**ribBA (Riboflavin biosynthesis protein RibBA), Akkermansia muciniphila**

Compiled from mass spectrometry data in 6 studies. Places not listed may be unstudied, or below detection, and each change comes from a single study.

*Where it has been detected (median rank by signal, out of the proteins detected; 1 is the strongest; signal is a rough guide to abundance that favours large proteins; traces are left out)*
* cultured cells; no. 290 of 1400 (4 studies, 220 to 300)
* feces (Mus musculus with Bacteroides caecimuris with Akkermansia muciniphila); no. 2100 of 3900 (1 study)

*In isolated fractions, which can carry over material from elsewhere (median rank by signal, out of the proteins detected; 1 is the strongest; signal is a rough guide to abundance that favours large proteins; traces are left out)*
* cultured cells, extracellular vesicles; no. 160 of 1200 (1 study)

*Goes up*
* added Akkermansia muciniphila vs Bacteroides caecimuris alone, in control mice — feces of gnotobiotic mice colonized with Bacteroides caecimuris — quantified only in wild type, +Akkermansia (n=6)